## Escherichia coli rpsA Small ribosomal subunit protein bS1

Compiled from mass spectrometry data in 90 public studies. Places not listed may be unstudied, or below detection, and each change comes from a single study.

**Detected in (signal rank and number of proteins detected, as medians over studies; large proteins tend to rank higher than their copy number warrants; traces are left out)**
cultured cells (Escherichia coli with Escherichia virus T7) [no. 2 of 2700 (1 study)]
adhered cells [no. 6 of 1000 (1 study)]
cultured cells (Escherichia coli with Escherichia phage hildybeyeler) [no. 14 of 2400 (1 study)]
cultured cells (Escherichia coli with Eggerthella lenta) [no. 13 of 1300 (1 study)]
cultured cells (Escherichia coli with Piromyces finnis) [no. 16 of 1600 (1 study)]
cultured cells [no. 20 of 1600 (70 studies, middle half 10 to 32)]
biofilm [no. 36 of 2100 (2 studies, 14 to 58)]
SNU-C5 cells (Homo sapiens with Escherichia coli) [no. 980 of 9100 (1 study)]

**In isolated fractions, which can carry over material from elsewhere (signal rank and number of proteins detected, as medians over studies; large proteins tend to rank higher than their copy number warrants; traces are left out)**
cultured cells, OOPS interphase [no. 1 of 1100 (1 study)]
cultured cells, 30S ribosomal particles [no. 1 of 1000 (1 study)]
cultured cells, 40S particles [no. 5 of 1000 (1 study)]
culture medium (Escherichia phage lambda with Escherichia coli) [no. 7 of 1500 (1 study)]
cultured cells, 20S particles [no. 8 of 1100 (1 study)]
cultured cells, membrane vesicles, gradient fraction 2 [no. 9 of 760 (1 study)]
cultured cells, membrane vesicles, gradient fraction 11 [no. 18 of 1900 (1 study)]
cultured cells, membrane vesicles, gradient fraction 8 [no. 21 of 2000 (1 study)]
cultured cells, membrane vesicles [no. 19 of 1500 (1 study)]
cultured cells, protein aggregates [no. 26 of 2400 (1 study)]
cultured cells, membrane vesicles, gradient fraction 10 [no. 19 of 1100 (1 study)]
cultured cells, membrane vesicles, gradient fraction 7 [no. 27 of 2000 (1 study)]
cultured cells, soluble high molecular weight fraction [no. 29 of 1800 (1 study)]
cultured cells, Tris-soluble fraction [no. 21 of 830 (1 study)]
cultured cells, 50S ribosomal particles [no. 25 of 860 (1 study)]
cultured cells, insoluble fraction [no. 36 of 1500 (4 studies, 23 to 86)]
cultured cells, inclusion bodies [no. 33 of 1100 (1 study)]
cultured cells, membrane vesicles, gradient fraction 3 [no. 41 of 1600 (1 study)]
cultured cells, membrane vesicles, gradient fraction 6 [no. 49 of 2000 (1 study)]
cultured cells, soluble fraction [no. 52 of 2100 (1 study)]
colony biofilm, outer membrane and extracellular matrix [no. 35 of 610 (1 study)]
cultured cells, ribosomes [no. 35 of 460 (2 studies, 23 to 47)]
cultured cells, membrane vesicles, gradient fraction 5 [no. 82 of 2000 (1 study)]
cultured cells, membrane vesicles, gradient fraction 4 [no. 100 of 2000 (1 study)]
cultured cells, membranes [no. 140 of 1600 (2 studies, 28 to 240)]
cultured cells, extracellular vesicles [no. 94 of 750 (1 study)]
cultured cells, cell surface [no. 100 of 700 (1 study)]
cultured cells, 50S ribosomal subunits [no. 93 of 560 (1 study)]
cultured cells, Tris/SDS-soluble fraction [no. 140 of 650 (1 study)]

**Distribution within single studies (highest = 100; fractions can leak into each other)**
fractions of cultured cells: membrane vesicles, gradient fraction 2 100, membrane vesicles 59, membrane vesicles, gradient fraction 8 57, membrane vesicles, gradient fraction 11 55, down to membrane vesicles, gradient fraction 4 28
fractions of cultured cells: Tris-soluble fraction 100, Tris/SDS-soluble fraction 29, Tris/Triton X-100-soluble fraction 11

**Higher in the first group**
periplasmic hGH production (Hbp signal peptide) vs empty vector — Escherichia coli W3110 Δrha cells carrying a rhamnose-inducible expression vector, grown in LB — 1.7-fold (n=3)
glucose plus casamino acids vs glucose only, strain LY177 — Escherichia coli cells grown in M9 minimal medium — 1.6-fold (n=3)
EPEC-1 infection (2 h) vs uninfected — human SNU-C5 colorectal cancer cells — 58-fold (n=2)
EPEC-2 infection (2 h) vs uninfected — human SNU-C5 colorectal cancer cells — 44-fold (n=2)
EPEC-1 TirAA infection (2 h) vs uninfected — human SNU-C5 colorectal cancer cells — 67-fold (n=2)

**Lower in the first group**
20S particles vs 30S particles, both in rneΔMTS strain — 20S particles from sucrose gradients of Escherichia coli K-12 cells vs 30S ribosomal particles from sucrose gradients of Escherichia coli K-12 cells — 9.9-fold (n=3)
RNase digestion vs no RNase — OOPS interphase (protein-RNA adducts) from UV-cross-linked Escherichia coli cells — 2.2-fold (n=4)
strain LY177 vs strain BW25113, both in glucose — Escherichia coli cells grown in M9 minimal medium — 1.9-fold (n=3)

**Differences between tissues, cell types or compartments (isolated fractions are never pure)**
Tris/Triton X-100-soluble fraction vs Tris-soluble fraction — Escherichia coli K-12 MG1655 cells grown in LB to early stationary phase — 6.1-fold lower (n=3)
Tris/SDS-soluble fraction vs Tris-soluble fraction — Escherichia coli K-12 MG1655 cells grown in LB to early stationary phase — 3.4-fold lower (n=3)